Title: HSP90B2P Putative endoplasmin-like protein, Homo sapiens

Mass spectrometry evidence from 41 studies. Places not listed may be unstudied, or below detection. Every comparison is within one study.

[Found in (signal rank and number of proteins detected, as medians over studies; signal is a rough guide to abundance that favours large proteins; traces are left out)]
neuroepithelial stem cells [no. 80 of 3200 (1 study)]
differentiated neurons [no. 93 of 3200 (1 study)]
cholangiocytes [no. 160 of 7500 (1 study)]
decidua [no. 240 of 1900 (1 study)]
chorionic villi [no. 250 of 1500 (1 study)]
Caki-1 cells [no. 310 of 2200 (1 study)]
ventricular zone [no. 370 of 2600 (1 study)]
medulloblastoma [no. 730 of 7200 (1 study)]
cortical plate [no. 560 of 2600 (1 study)]
MO3.13 cells [no. 560 of 1700 (3 studies, 360 to 590)]
SiHa cells [no. 540 of 1400 (1 study)]
testis [no. 650 of 2000 (1 study)]
ACH-3P cells [no. 770 of 2600 (1 study)]
urinary bladder [no. 680 of 1600 (1 study)]
bone marrow plasma cells [no. 1200 of 3900 (1 study)]
C-33 A cells [no. 830 of 1400 (1 study)]
pancreatic stroma [no. 1800 of 5300 (1 study)]
MCF7-TR cells [no. 1400 of 3100 (1 study)]
pancreas [no. 1500 of 3600 (4 studies, 650 to 2800)]
Calu-3 cells [no. 2700 of 7400 (1 study)]
liver [no. 2800 of 7000 (2 studies, 110 to 5500)]
OCI cells [no. 1800 of 2900 (1 study)]
oral squamous cell carcinoma [no. 2400 of 4600 (1 study)]
Calu-3 cells (Homo sapiens with Severe acute respiratory syndrome coronavirus 2) [no. 3300 of 7400 (1 study)]
astrocytes (Homo sapiens with Human immunodeficiency virus 1 with Severe acute respiratory syndrome coronavirus 2) [no. 2900 of 5600 (1 study)]
HCC827 cells [no. 2700 of 4500 (2 studies, 520 to 4800)]
astrocytes (Homo sapiens with Severe acute respiratory syndrome coronavirus 2) [no. 3000 of 5600 (1 study)]
Caco-2 cells [no. 3900 of 7400 (1 study)]
Caco-2 cells (Homo sapiens with Severe acute respiratory syndrome coronavirus 2) [no. 4100 of 7400 (1 study)]
exocrine pancreas parenchyma [no. 3900 of 5900 (1 study)]

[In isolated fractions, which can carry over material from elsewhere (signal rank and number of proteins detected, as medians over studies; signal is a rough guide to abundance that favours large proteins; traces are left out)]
NCCIT cells, membranes [no. 150 of 3400 (1 study)]
NCI-H358 cells in decellularized lung scaffold, extracellular matrix extract (Homo sapiens with Rattus norvegicus) [no. 220 of 3000 (1 study)]
HEK293 cells, soluble fraction [no. 400 of 4300 (1 study)]
MDA-MB-231 cells, extracellular vesicles [no. 310 of 2000 (1 study)]
lung, extracellular vesicles [no. 300 of 1800 (1 study)]
HEK293T cells, mitochondria [no. 810 of 2700 (1 study)]

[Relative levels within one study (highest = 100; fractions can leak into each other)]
HepG2 cells 100, PLC/PRF/5 cells 93, SNU-387 cells 87, Huh7 cells 76, down to HuH-1 cells 21
fractions of MDA-MB-231 cells: large extracellular vesicles 100, motile vesicles 89, blebbisomes 29, small extracellular vesicles 9

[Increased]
10 nM R1881 vs ethanol vehicle, in human LNCaP cells grown in charcoal-stripped serum medium: 1.5x (n=3)

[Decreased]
SARS-CoV-2 infection (24 h) vs mock, in human Calu-3 cells: 1.4x (n=3)
pancreatic ductal adenocarcinoma vs normal, in formalin-fixed paraffin-embedded pancreas tissue from people: 2.9x (n=9)

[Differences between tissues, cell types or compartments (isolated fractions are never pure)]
HepG2 cells vs PH5CH hepatocytes, in Homo sapiens: 2.3x higher (n=3)
MoVes vs small EVs, in extracellular vesicles from human MDA-MB-231 breast cancer cells: 10x higher (n=3)

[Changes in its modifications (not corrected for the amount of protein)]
S158 phosphorylation (Q58FF3): 10% serum (10 min) vs untreated, in human HaCaT cells: 3.8x higher (n=4)
T243 and/or S246 phosphorylation (Q58FF3): okadaic acid vs untreated, in human retinal pigment epithelial cells: 1.7x lower (n=3)
Y58 phosphotyrosine (Q58FF3): CRP-XL (10 µg/ml, 5 min) vs resting, in washed blood platelets from healthy adult volunteers: 1.7x lower (n=5)